Rhodotorula toruloides RHTO_07180 – NADPH dehydrogenase [M7WZC9]

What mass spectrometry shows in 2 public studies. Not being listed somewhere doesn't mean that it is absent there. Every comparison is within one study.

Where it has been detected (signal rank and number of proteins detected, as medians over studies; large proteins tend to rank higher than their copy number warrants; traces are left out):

  cultured cells [no. 1800 of 3000 (2 studies, 1700 to 1900)]

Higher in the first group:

  xylose vs glucose as sole carbon source — Rhodotorula toruloides CBS 14 cells grown in batch bioreactor cultures under nitrogen limitation — 2.8× (n=3)
  adapted strain with 20 mmol/L H2O2 (171 h) vs parental strain without H2O2 (168 h), both in late stationary phase — Rhodotorula toruloides cells grown on xylose in batch bioreactors — 2.3× (n=3)